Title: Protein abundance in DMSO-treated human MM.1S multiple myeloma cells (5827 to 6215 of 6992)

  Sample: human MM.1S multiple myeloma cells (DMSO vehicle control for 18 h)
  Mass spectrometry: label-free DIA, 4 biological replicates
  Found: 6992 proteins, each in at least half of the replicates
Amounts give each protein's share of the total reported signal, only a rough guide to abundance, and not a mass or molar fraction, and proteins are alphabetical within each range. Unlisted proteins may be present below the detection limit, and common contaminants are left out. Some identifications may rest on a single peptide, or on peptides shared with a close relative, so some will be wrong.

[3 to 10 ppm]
  AATK – Serine/threonine-protein kinase LMTK1 [Q6ZMQ8]
  ABCD1 – ATP-binding cassette sub-family D member 1 [P33897]
  ABTB1 – Ankyrin repeat and BTB/POZ domain-containing protein 1 [Q969K4]
  ACAT1 – Acetyl-CoA acetyltransferase, mitochondrial [A0A5F9ZHJ0]
  ACO2 – Aconitate hydratase, mitochondrial [A0A7I2V586]
  ADAM9 – Disintegrin and metalloproteinase domain-containing protein 9 [Q13443]
  AEBP2 – Zinc finger protein AEBP2 [Q6ZN18]
  AGA – N(4)-(beta-N-acetylglucosaminyl)-L-asparaginase [P20933]
  AGFG2 – Arf-GAP domain and FG repeat-containing protein 2 [O95081]
  ALCAM – CD166 antigen [Q13740]
  ALKBH6 – Probable RNA/DNA demethylase ALKBH6 [Q3KRA9]
  ALMS1 – Centrosome-associated protein ALMS1 [Q8TCU4]
  AMACR – Alpha-methylacyl-CoA racemase [Q9UHK6]
  ANAPC11 – Anaphase-promoting complex subunit 11 [Q9NYG5]
  ANK1/ANK2/ANK3 – Ankyrin-1 [P16157]
  ANKRD49 – Ankyrin repeat domain-containing protein 49 [Q8WVL7]
  ANKRD52 – Serine/threonine-protein phosphatase 6 regulatory ankyrin repeat subunit C [Q8NB46]
  AP4E1 – AP-4 complex subunit epsilon-1 [Q9UPM8]
  ARHGAP21 – Rho GTPase-activating protein 21 [Q5T5U3]
  ARHGAP31 – Rho GTPase-activating protein 31 [Q2M1Z3]
  ARHGEF40 – Rho guanine nucleotide exchange factor 40 [Q8TER5]
  ARL5B/ARL5A – ADP-ribosylation factor-like protein 5B [Q96KC2]
  ARL6 – ADP-ribosylation factor-like protein 6 [Q9H0F7]
  ASPH – Aspartyl/asparaginyl beta-hydroxylase [Q12797]
  ATP6AP1 – V-type proton ATPase subunit S1 [Q15904]
  ATP9B – Probable phospholipid-transporting ATPase IIB [O43861]
  BAHD1 – Bromo adjacent homology domain-containing 1 protein [Q8TBE0]
  BHLHE41 – Class E basic helix-loop-helix protein 41 [Q9C0J9]
  BICD1 – Protein bicaudal D homolog 1 [Q96G01]
  BICRAL – BRD4-interacting chromatin-remodeling complex-associated protein-like [Q6AI39]
  BLZF1 – Golgin-45 [Q9H2G9]
  BMF – Bcl-2-modifying factor [Q96LC9]
  BPNT2 – Golgi-resident adenosine 3',5'-bisphosphate 3'-phosphatase [Q9NX62]
  BRAF – Non-specific serine/threonine protein kinase [A0A2R8Y8E0]
  BRPF3 – Bromodomain and PHD finger-containing protein 3 [Q9ULD4]
  BTBD2 – BTB/POZ domain-containing protein 2 [Q9BX70]
  C18orf21 – UPF0711 protein C18orf21 [Q32NC0]
  C2CD3 – C2 domain-containing protein 3 [Q4AC94]
  C7orf25 – UPF0415 protein C7orf25 [Q9BPX7]
  CADPS2 – Calcium-dependent secretion activator 2 [H7BYR4]
  CAMLG – Guided entry of tail-anchored proteins factor CAMLG [P49069]
  CARD17P – Putative caspase recruitment domain-containing protein 17P [Q5XLA6]
  CASS4 – Cas scaffolding protein family member 4 [Q9NQ75]
  CCDC28A – Coiled-coil domain-containing protein 28A [Q8IWP9]
  CCDC51 – Mitochondrial potassium channel [Q96ER9]
  CCDC77 – Coiled-coil domain-containing protein 77 [Q9BR77]
  CCDC82 – Coiled-coil domain-containing protein 82 [Q8N4S0]
  CCN2 – CCN family member 2 [P29279]
  CD37 – Leukocyte antigen CD37 [P11049]
  CD40 – Tumor necrosis factor receptor superfamily member 5 [P25942]
  CDC7 – Cell division cycle 7-related protein kinase [O00311]
  CDK8/CDK19 – Cyclin-dependent kinase 8 [P49336]
  CEMIP2 – Cell surface hyaluronidase CEMIP2 [Q9UHN6]
  CENATAC – Centrosomal AT-AC splicing factor [Q86UT8]
  CENPE – Centromere-associated protein E [Q02224]
  CENPI – Centromere protein I [Q92674]
  CENPL – Centromere protein L [Q8N0S6]
  CEP55 – Centrosomal protein of 55 kDa [Q53EZ4]
  CFAP36 – Cilia- and flagella-associated protein 36 [Q96G28]
  CKAP2L – Cytoskeleton-associated protein 2-like [Q8IYA6]
  CNTRL – Centriolin [Q7Z7A1]
  COA5 – Cytochrome c oxidase assembly factor 5 [Q86WW8]
  COL1A2 – Collagen alpha-2(I) chain [P08123]
  COX11 – Cytochrome c oxidase assembly protein COX11, mitochondrial [Q9Y6N1]
  COX7A2L – Cytochrome c oxidase subunit 7A2-like, mitochondrial [O14548]
  CRACR2A – EF-hand calcium-binding domain-containing protein 4B [Q9BSW2]
  CRIP2 – Cysteine-rich protein 2 [P52943]
  CRY2 – Cryptochrome-2 [Q49AN0]
  CTC1 – CST complex subunit CTC1 [Q2NKJ3]
  CTTN – Src substrate cortactin [Q14247]
  DAPK1 – Death-associated protein kinase 1 [P53355]
  DBF4 – Protein DBF4 homolog A [Q9UBU7]
  DCAF5 – DDB1- and CUL4-associated factor 5 [Q96JK2]
  DCBLD1 – Discoidin, CUB and LCCL domain-containing protein 1 [Q8N8Z6]
  DDHD1 – Phospholipase DDHD1 [Q8NEL9]
  DECR2 – Peroxisomal 2,4-dienoyl-CoA reductase [(3E)-enoyl-CoA-producing] [Q9NUI1]
  DHRSX – Polyprenol dehydrogenase [Q8N5I4]
  DMAC2L – ATP synthase subunit s, mitochondrial [Q99766]
  DNAJB14 – DnaJ homolog subfamily B member 14 [Q8TBM8]
  DNLZ – DNL-type zinc finger protein [Q5SXM8]
  DNMT1 – DNA (cytosine-5)-methyltransferase 1 [A0A7I2V311]
  DNMT3A – DNA (cytosine-5)-methyltransferase 3A [Q9Y6K1]
  DOCK5 – Dedicator of cytokinesis protein 5 [Q9H7D0]
  DOK3 – Docking protein 3 [Q7L591]
  DOT1L – Histone-lysine N-methyltransferase, H3 lysine-79 specific [Q8TEK3]
  DPH6 – Diphthine--ammonia ligase [Q7L8W6]
  DTWD2 – tRNA-uridine aminocarboxypropyltransferase 2 [Q8NBA8]
  DYNLT1 – Dynein light chain Tctex-type 1 [P63172]
  E2F1 – Transcription factor E2F1 [Q01094]
  EDEM1 – ER degradation-enhancing alpha-mannosidase-like protein 1 [Q92611]
  EIF4G3 – Eukaryotic translation initiation factor 4 gamma 3 [A0A0U1RQK7]
  ELAC1 – Zinc phosphodiesterase ELAC protein 1 [Q9H777]
  ELP6 – Elongator complex protein 6 [Q0PNE2]
  EMC10 – ER membrane protein complex subunit 10 [Q5UCC4]
  EMC3 – ER membrane protein complex subunit 3 [Q9P0I2]
  EMC7 – Endoplasmic reticulum membrane protein complex subunit 7 [Q9NPA0]
  ENDOD1 – Endonuclease domain-containing 1 protein [O94919]
  ENDOG – Endonuclease G, mitochondrial [Q14249]
  ENGASE – Cytosolic endo-beta-N-acetylglucosaminidase [Q8NFI3]
  ENPP4 – Bis(5'-adenosyl)-triphosphatase ENPP4 [Q9Y6X5]
  EOGT – EGF domain-specific O-linked N-acetylglucosamine transferase [Q5NDL2]
  EPM2AIP1 – EPM2A-interacting protein 1 [Q7L775]
  EPS8L2 – Epidermal growth factor receptor kinase substrate 8-like protein 2 [Q9H6S3]
  ERGIC1 – Endoplasmic reticulum-Golgi intermediate compartment protein 1 [Q969X5]
  ESRP1 – Epithelial splicing regulatory protein 1 [Q6NXG1]
  ETS1 – Protein C-ets-1 [P14921]
  EXO1 – Exonuclease 1 [Q9UQ84]
  FAAP100 – Fanconi anemia core complex-associated protein 100 [Q0VG06]
  FAM114A1 – Protein NOXP20 [Q8IWE2]
  FAM177A1 – Protein FAM177A1 [Q8N128]
  FAM184A – Protein FAM184A [Q8NB25]
  FAM193A – Protein FAM193A [A0A1B0GVL4]
  FAM53B – Protein FAM53B [Q14153]
  FARP1 – FERM, ARHGEF and pleckstrin domain-containing protein 1 [Q9Y4F1]
  FBLL1 – RNA 2'-O-methyltransferase FBLL1 [A6NHQ2]
  FBXO21 – F-box only protein 21 [O94952]
  FBXO5 – F-box only protein 5 [Q9UKT4]
  FDFT1 – Squalene synthase [P37268]
  FKBP9 – Peptidyl-prolyl cis-trans isomerase FKBP9 [O95302]
  FKBPL – FK506-binding protein-like [Q9UIM3]
  FMN1 – Formin-1 [Q68DA7]
  FNIP1 – Folliculin-interacting protein 1 [Q8TF40]
  FTH1 – Ferritin heavy chain [P02794]
  FXR1 – Fragile X mental retardation syndrome-related protein 1 [E7EU85]
  FYTTD1 – UAP56-interacting factor [Q96QD9]
  FZR1 – Fizzy-related protein homolog [Q9UM11]
  GAB2 – GRB2-associated-binding protein 2 [Q9UQC2]
  GALNT7 – N-acetylgalactosaminyltransferase 7 [Q86SF2]
  GDAP2 – Ganglioside-induced differentiation-associated protein 2 [Q9NXN4]
  GLG1 – Golgi apparatus protein 1 [Q92896]
  GLYR1 – Putative oxidoreductase GLYR1 [K7EQB2]
  GMPR – GMP reductase 1 [P36959]
  GNB4 – Guanine nucleotide-binding protein subunit beta-4 [Q9HAV0]
  GOLT1B – Vesicle transport protein GOT1B [Q9Y3E0]
  GPBP1L1 – Vasculin-like protein 1 [Q9HC44]
  GPR89A/GPR89B – Golgi pH regulator A [B7ZAQ6]
  GPS2 – G protein pathway suppressor 2 [Q13227]
  GPX3 – Glutathione peroxidase 3 [P22352]
  GTF3A – Transcription factor IIIA [Q92664]
  GTPBP2 – GTP-binding protein 2 [Q9BX10]
  GTPBP6 – Putative GTP-binding protein 6 [O43824]
  GUCY1A1 – Guanylate cyclase soluble subunit alpha-1 [Q02108]
  HACD3 – Very-long-chain (3R)-3-hydroxyacyl-CoA dehydratase 3 [Q9P035]
  HAUS2 – HAUS augmin-like complex subunit 2 [Q9NVX0]
  HDAC8 – Histone deacetylase 8 [Q9BY41]
  HERPUD1 – Homocysteine-responsive endoplasmic reticulum-resident ubiquitin-like domain member 1 protein [Q15011]
  HLA-B – HLA class I histocompatibility antigen, B alpha chain [P01889]
  HLA-DRA/HLA-DQA2 – HLA class II histocompatibility antigen, DR alpha chain [P01903]
  HMGXB3 – HMG domain-containing protein 3 [Q12766]
  HPS1 – BLOC-3 complex member HPS1 [Q92902]
  HSPA2 – Heat shock-related 70 kDa protein 2 [P54652]
  IGF2BP3 – Insulin-like growth factor 2 mRNA-binding protein 3 [O00425]
  IKZF5 – Zinc finger protein Pegasus [Q9H5V7]
  IL6ST – Interleukin-6 receptor subunit beta [P40189]
  ING2 – Inhibitor of growth protein 2 [Q9H160]
  IQGAP3 – Ras GTPase-activating-like protein IQGAP3 [Q86VI3]
  ITGAL – Integrin alpha-L [P20701]
  ITGB5 – Integrin beta-5 [P18084]
  JAK3 – Tyrosine-protein kinase JAK3 [P52333]
  KANSL2 – KAT8 regulatory NSL complex subunit 2 [Q9H9L4]
  KATNAL1 – Katanin p60 ATPase-containing subunit A-like 1 [Q9BW62]
  KAZN – Kazrin [Q674X7]
  KCTD18 – BTB/POZ domain-containing protein KCTD18 [Q6PI47]
  KCTD21 – BTB/POZ domain-containing protein KCTD21 [Q4G0X4]
  KCTD3 – BTB/POZ domain-containing protein KCTD3 [Q9Y597]
  KDM1B – Lysine-specific histone demethylase 2 [Q8NB78]
  KDM8 – Bifunctional peptidase and arginyl-hydroxylase JMJD5 [Q8N371]
  KHK – Ketohexokinase [P50053]
  KIAA0513 – Uncharacterized protein KIAA0513 [O60268]
  KIAA1191 – Putative monooxygenase p33MONOX [Q96A73]
  KIF18A – Kinesin-like protein KIF18A [Q8NI77]
  KIFAP3 – Kinesin-associated protein 3 [Q92845]
  KLC1 – Kinesin light chain [G3V3H3]
  KLHDC3 – Kelch domain-containing protein 3 [Q9BQ90]
  KLHL12 – Kelch-like protein 12 [Q53G59]
  KMT2E – Inactive histone-lysine N-methyltransferase 2E [Q8IZD2]
  KRAS – KRAS proto-oncogene, GTPase [A0A8I5KQ21]
  LCOR – Ligand-dependent corepressor [A0A6Q8PGP3]
  LDHA – L-lactate dehydrogenase A chain [F5GZQ4]
  LILRB4 – Leukocyte immunoglobulin-like receptor subfamily B member 4 [A0A0A0MSZ8]
  LIMK2 – LIM domain kinase 2 [P53671]
  LRCH4 – Leucine-rich repeat and calponin homology domain-containing protein 4 [H7C5D9]
  LRRC1 – Leucine-rich repeat-containing protein 1 [Q9BTT6]
  LRRC14 – Leucine-rich repeat-containing protein 14 [Q15048]
  LYSMD3 – LysM and putative peptidoglycan-binding domain-containing protein 3 [Q7Z3D4]
  LYST – Lysosomal-trafficking regulator [Q99698]
  MAGED1 – Melanoma-associated antigen D1 [Q9Y5V3]
  MAP2K5 – Dual specificity mitogen-activated protein kinase kinase 5 [Q13163]
  MAP3K9/MAP3K10 – Mitogen-activated protein kinase kinase kinase 9 [P80192]
  MAP4K5 – Mitogen-activated protein kinase kinase kinase kinase 5 [Q9Y4K4]
  MAPKAP1 – Target of rapamycin complex 2 subunit MAPKAP1 [Q9BPZ7]
  MAST3 – Microtubule-associated serine/threonine-protein kinase 3 [O60307]
  MBLAC1 – Metallo-beta-lactamase domain-containing protein 1 [A4D2B0]
  MBP – Myelin basic protein [P02686]
  MCM8 – DNA helicase MCM8 [Q9UJA3]
  MDM1 – Nuclear protein MDM1 [Q8TC05]
  MDM2 – E3 ubiquitin-protein ligase Mdm2 [Q00987]
  MECP2 – Methyl-CpG-binding protein 2 [P51608]
  METAP1D – Methionine aminopeptidase 1D, mitochondrial [Q6UB28]
  MEX3C – RNA-binding E3 ubiquitin-protein ligase MEX3C [Q5U5Q3]
  MGST3 – Glutathione S-transferase 3, mitochondrial [O14880]
  MID1 – E3 ubiquitin-protein ligase Midline-1 [O15344]
  MKNK2 – MAP kinase-interacting serine/threonine-protein kinase 2 [Q9HBH9]
  MLEC – Malectin [Q14165]
  MON1A – Vacuolar fusion protein MON1 homolog A [Q86VX9]
  MT-ND1 – NADH-ubiquinone oxidoreductase chain 1 [P03886]
  MTA3 – Metastasis-associated protein MTA3 [Q9BTC8]
  MTARC2 – Mitochondrial amidoxime reducing component 2 [Q969Z3]
  MTF1 – Metal regulatory transcription factor 1 [Q14872]
  MTFMT – Methionyl-tRNA formyltransferase, mitochondrial [Q96DP5]
  MTRF1L – Peptide chain release factor 1-like, mitochondrial [Q9UGC7]
  MTUS1 – Microtubule-associated tumor suppressor 1 [Q9ULD2]
  NAGPA – N-acetylglucosamine-1-phosphodiester alpha-N-acetylglucosaminidase [Q9UK23]
  NAP1L2/NAP1L3 – Nucleosome assembly protein 1-like 2 [Q9ULW6]
  NAT1 – Arylamine N-acetyltransferase 1 [P18440]
  NAV1 – Neuron navigator 1 [Q8NEY1]
  NBR1 – Next to BRCA1 gene 1 protein [Q14596]
  NCOA1 – Nuclear receptor coactivator 1 [Q15788]
  NCSTN – Nicastrin [Q92542]
  NEIL2 – Endonuclease 8-like 2 [Q969S2]
  NES – Nestin [P48681]
  NF1 – Neurofibromin [P21359]
  NFAT5 – Nuclear factor of activated T-cells 5 [O94916]
  NFXL1 – NF-X1-type zinc finger protein NFXL1 [Q6ZNB6]
  NIBAN2 – Protein Niban 2 [Q96TA1]
  NKRF – NF-kappa-B-repressing factor [A0A8I5KX72]
  NOMO2/NOMO3 – BOS complex subunit NOMO2 [Q5JPE7]
  NRBP2 – Nuclear receptor-binding protein 2 [Q9NSY0]
  NUGGC – Nuclear GTPase SLIP-GC [Q68CJ6]
  OBSCN – Obscurin [Q5VST9]
  ODF2 – Outer dense fiber protein 2 [Q5BJF6]
  ODR4 – Protein odr-4 homolog [Q5SWX8]
  OFD1 – Centriole and centriolar satellite protein OFD1 [O75665]
  OSTM1 – Osteopetrosis-associated transmembrane protein 1 [Q86WC4]
  P4HTM – Transmembrane prolyl 4-hydroxylase [Q9NXG6]
  PAFAH2 – Platelet-activating factor acetylhydrolase 2, cytoplasmic [Q99487]
  PAG1 – Phosphoprotein associated with glycosphingolipid-enriched microdomains 1 [Q9NWQ8]
  PAK4 – Serine/threonine-protein kinase PAK 4 [O96013]
  PAN2 – PAN2-PAN3 deadenylation complex catalytic subunit PAN2 [Q504Q3]
  PAN3 – PAN2-PAN3 deadenylation complex subunit PAN3 [Q58A45]
  PARD6B – Partitioning defective 6 homolog beta [Q9BYG5]
  PARP2 – Poly [ADP-ribose] polymerase 2 [Q9UGN5]
  PDE7A – High affinity 3',5'-cyclic-AMP phosphodiesterase 7A [Q13946]
  PDP2 – [Pyruvate dehydrogenase [acetyl-transferring]]-phosphatase 2, mitochondrial [Q9P2J9]
  PEAK1 – Inactive tyrosine-protein kinase PEAK1 [Q9H792]
  PECAM1 – Platelet endothelial cell adhesion molecule [P16284]
  PEX12 – Peroxisome assembly protein 12 [O00623]
  PEX3 – Peroxisomal biogenesis factor 3 [P56589]
  PGS1 – CDP-diacylglycerol--glycerol-3-phosphate 3-phosphatidyltransferase, mitochondrial [Q32NB8]
  PIAS2/PIAS3 – E3 SUMO-protein ligase PIAS2 [O75928]
  PIK3R2 – Phosphatidylinositol 3-kinase regulatory subunit beta [O00459]
  PIP4P2 – Type 2 phosphatidylinositol 4,5-bisphosphate 4-phosphatase [Q8N4L2]
  PIP5K1B – Phosphatidylinositol 4-phosphate 5-kinase type-1 beta [O14986]
  PITX1 – Pituitary homeobox 1 [P78337]
  PLCL1 – Inactive phospholipase C-like protein 1 [Q15111]
  PLEKHO1 – Pleckstrin homology domain-containing family O member 1 [Q53GL0]
  PLOD2 – Procollagen-lysine,2-oxoglutarate 5-dioxygenase 2 [O00469]
  PLSCR1 – Phospholipid scramblase 1 [O15162]
  POLE – DNA polymerase epsilon catalytic subunit A [Q07864]
  POLR3GL – DNA-directed RNA polymerase III subunit RPC7-like [Q9BT43]
  POM121C – Nuclear envelope pore membrane protein POM 121C [A8CG34]
  POP5 – Ribonuclease P/MRP protein subunit POP5 [Q969H6]
  PPIP5K1 – Inositol hexakisphosphate and diphosphoinositol-pentakisphosphate kinase 1 [Q6PFW1]
  PPP1R12C – Protein phosphatase 1 regulatory subunit 12C [K7EL81]
  PPP1R37 – Protein phosphatase 1 regulatory subunit 37 [O75864]
  PPP2R3C – Serine/threonine-protein phosphatase 2A regulatory subunit B'' subunit gamma [Q969Q6]
  PSMC3IP – Homologous-pairing protein 2 homolog [Q9P2W1]
  PVR – Poliovirus receptor [P15151]
  R3HCC1L – Coiled-coil domain-containing protein R3HCC1L [Q7Z5L2]
  RALGPS2 – Ras-specific guanine nucleotide-releasing factor RalGPS2 [Q86X27]
  RAP2C – Ras-related protein Rap-2c [Q9Y3L5]
  RASSF7 – Ras association domain-containing protein 7 [Q02833]
  RBBP8 – DNA endonuclease RBBP8 [Q99708]
  REEP4 – Receptor expression-enhancing protein 4 [Q9H6H4]
  RERE – Arginine-glutamic acid dipeptide repeats protein [Q9P2R6]
  RETREG2 – Reticulophagy regulator 2 [Q8NC44]
  REX1BD – Required for excision 1-B domain-containing protein [Q96EN9]
  REXO1 – RNA exonuclease 1 homolog [Q8N1G1]
  RFFL – E3 ubiquitin-protein ligase rififylin [Q8WZ73]
  RFXANK – DNA-binding protein RFXANK [O14593]
  RGS1 – Regulator of G-protein signaling 1 [Q08116]
  RIPK2 – Receptor-interacting serine/threonine-protein kinase 2 [O43353]
  RNASEH1 – Ribonuclease H1 [O60930]
  RNF10 – E3 ubiquitin-protein ligase RNF10 [Q8N5U6]
  RNF138 – E3 ubiquitin-protein ligase RNF138 [Q8WVD3]
  RNF168 – E3 ubiquitin-protein ligase RNF168 [Q8IYW5]
  ROBO1 – Roundabout homolog 1 [Q9Y6N7]
  RPS6KA5 – Ribosomal protein S6 kinase alpha-5 [O75582]
  RSAD1 – Radical S-adenosyl methionine domain-containing protein 1, mitochondrial [Q9HA92]
  SAMD12 – Sterile alpha motif domain-containing protein 12 [Q8N8I0]
  SAMD4B – Protein Smaug homolog 2 [Q5PRF9]
  SDHAF3 – Succinate dehydrogenase assembly factor 3, mitochondrial [Q9NRP4]
  SDR39U1 – Epimerase family protein SDR39U1 [Q9NRG7]
  SEC11A – Signal peptidase complex catalytic subunit SEC11A [P67812]
  SEC24C – Protein transport protein Sec24C [A0A0U1RR49]
  SEC63 – Translocation protein SEC63 homolog [Q9UGP8]
  SENP6 – Sentrin-specific protease 6 [Q9GZR1]
  SERPINB9 – Serpin B9 [P50453]
  SH3BP2 – SH3 domain-binding protein 2 [P78314]
  SH3GL2 – Endophilin-A1 [Q99962]
  SHKBP1 – SH3KBP1-binding protein 1 [Q8TBC3]
  SIAE – Sialate O-acetylesterase [Q9HAT2]
  SLAMF6 – SLAM family member 6 [Q96DU3]
  SLC25A20 – Mitochondrial carnitine/acylcarnitine carrier protein [O43772]
  SLC27A4 – Long-chain fatty acid transport protein 4 [Q6P1M0]
  SLC4A1AP – Kanadaptin [Q9BWU0]
  SLCO4A1 – Solute carrier organic anion transporter family member 4A1 [Q96BD0]
  SMYD4 – Protein-lysine N-methyltransferase SMYD4 [Q8IYR2]
  SNAPC2 – snRNA-activating protein complex subunit 2 [Q13487]
  SNAPC4 – snRNA-activating protein complex subunit 4 [Q5SXM2]
  SNRNP48 – U11/U12 small nuclear ribonucleoprotein 48 kDa protein [Q6IEG0]
  SNX11 – Sorting nexin-11 [Q9Y5W9]
  SOAT1 – Sterol O-acyltransferase 1 [P35610]
  SP110 – Sp110 nuclear body protein [Q9HB58]
  SPG11 – Spatacsin [Q96JI7]
  SS18L1 – Calcium-responsive transactivator [O75177]
  ST3GAL1 – CMP-N-acetylneuraminate-beta-galactosamide-alpha-2,3-sialyltransferase 1 [Q11201]
  STEAP3 – Metalloreductase STEAP3 [Q658P3]
  STX3 – Syntaxin-3 [Q13277]
  STX4 – Syntaxin-4 [Q12846]
  STXBP4 – Syntaxin-binding protein 4 [Q6ZWJ1]
  SUN2 – SUN domain-containing protein 2 [Q9UH99]
  SYNJ2 – Synaptojanin-2 [O15056]
  TAB2 – TGF-beta-activated kinase 1 and MAP3K7-binding protein 2 [Q9NYJ8]
  TASOR2 – Protein TASOR 2 [Q5VWN6]
  TAX1BP1 – Tax1-binding protein 1 [Q86VP1]
  TCF4 – Transcription factor 4 [P15884]
  TEX2 – Testis-expressed protein 2 [Q8IWB9]
  THBS4 – Thrombospondin-4 [P35443]
  TIMM21 – Mitochondrial import inner membrane translocase subunit Tim21 [Q9BVV7]
  TIMMDC1 – Complex I assembly factor TIMMDC1, mitochondrial [Q9NPL8]
  TINF2 – TERF1-interacting nuclear factor 2 [Q9BSI4]
  TIPIN – TIMELESS-interacting protein [Q9BVW5]
  TM7SF3 – Transmembrane 7 superfamily member 3 [Q9NS93]
  TMCO4 – Transmembrane and coiled-coil domain-containing protein 4 [Q5TGY1]
  TMED9 – Transmembrane emp24 domain-containing protein 9 [Q9BVK6]
  TMEM154 – Transmembrane protein 154 [Q6P9G4]
  TMEM205 – Transmembrane protein 205 [Q6UW68]
  TMEM259 – Membralin [Q4ZIN3]
  TNIP2 – TNFAIP3-interacting protein 2 [Q8NFZ5]
  TOMM5 – Mitochondrial import receptor subunit TOM5 homolog [Q8N4H5]
  TOPORS – E3 ubiquitin-protein ligase Topors [Q9NS56]
  TOR1AIP2 – Torsin-1A-interacting protein 2 [Q8NFQ8]
  TRAF3IP2 – E3 ubiquitin ligase TRAF3IP2 [O43734]
  TREX1 – Three-prime repair exonuclease 1 [Q9NSU2]
  TRIT1 – tRNA dimethylallyltransferase [Q9H3H1]
  TROAP – Tastin [Q12815]
  TTC12 – Tetratricopeptide repeat protein 12 [Q9H892]
  TTC17 – Tetratricopeptide repeat protein 17 [Q96AE7]
  TTC7B – Tetratricopeptide repeat protein 7B [Q86TV6]
  TTPAL – Alpha-tocopherol transfer protein-like [Q9BTX7]
  TULP3 – Tubby-related protein 3 [O75386]
  TXNDC16 – Thioredoxin domain-containing protein 16 [Q9P2K2]
  UACA – Uveal autoantigen with coiled-coil domains and ankyrin repeats [Q9BZF9]
  UBXN2B – UBX domain-containing protein 2B [Q14CS0]
  USE1 – Vesicle transport protein USE1 [Q9NZ43]
  USP11 – Ubiquitin carboxyl-terminal hydrolase 11 [P51784]
  USP19 – Ubiquitin carboxyl-terminal hydrolase 19 [A0A0A0MR08]
  USP20 – Ubiquitin carboxyl-terminal hydrolase 20 [Q9Y2K6]
  USP33 – Ubiquitin carboxyl-terminal hydrolase 33 [Q8TEY7]
  USP37 – Ubiquitin carboxyl-terminal hydrolase 37 [Q86T82]
  UTP11 – Probable U3 small nucleolar RNA-associated protein 11 [Q9Y3A2]
  VPS54 – Vacuolar protein sorting-associated protein 54 [Q9P1Q0]
  VRK2 – Serine/threonine-protein kinase VRK2 [Q86Y07]
  VTI1B – Vesicle transport through interaction with t-SNAREs homolog 1B [Q9UEU0]
  WASHC2A – WASH complex subunit 2A [A0A087WYF6]
  WASL – Actin nucleation-promoting factor WASL [O00401]
  WDCP – WD repeat and coiled-coil-containing protein [Q9H6R7]
  WDR54 – WD repeat-containing protein 54 [Q9H977]
  WDR59 – GATOR2 complex protein WDR59 [Q6PJI9]
  ZBTB1 – Zinc finger and BTB domain-containing protein 1 [Q9Y2K1]
  ZBTB11 – Zinc finger and BTB domain-containing protein 11 [O95625]
  ZBTB14 – Zinc finger and BTB domain-containing protein 14 [O43829]
  ZBTB7B – Zinc finger and BTB domain-containing protein 7B [O15156]
  ZBTB9 – Zinc finger and BTB domain-containing protein 9 [Q96C00]
  ZC3H18 – Zinc finger CCCH domain-containing protein 18 [E7ERS3]
  ZC3H6 – Zinc finger CCCH domain-containing protein 6 [P61129]
  ZFP64 – Zinc finger protein 64 [Q9NTW7]
  ZFYVE26 – Zinc finger FYVE domain-containing protein 26 [Q68DK2]
  ZHX3 – Zinc fingers and homeoboxes protein 3 [Q9H4I2]
  ZNF275 – Zinc finger protein 275 [Q9NSD4]
  ZNF280C – Zinc finger protein 280C [Q8ND82]
  ZNF280D – Zinc finger protein 280D [Q6N043]
  ZNF407 – Zinc finger protein 407 [Q9C0G0]
  ZNF414 – Zinc finger protein 414 [Q96IQ9]
  ZNF460 – Zinc finger protein 460 [Q14592]
  ZNF512 – Zinc finger protein 512 [Q96ME7]
  ZNF521 – Zinc finger protein 521 [Q96K83]
  ZNF644 – Zinc finger protein 644 [Q9H582]